A0A8D1J476 (MICOS complex subunit MIC13) in Sus scrofa

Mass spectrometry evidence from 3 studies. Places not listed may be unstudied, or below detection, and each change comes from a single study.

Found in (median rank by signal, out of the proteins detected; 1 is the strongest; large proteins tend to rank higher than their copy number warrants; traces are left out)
  heart | rank 270 of 1400 (1 study)
  pituitary gland | rank 1100 of 6400 (1 study)
  vocal fold | rank 610 of 1600 (1 study)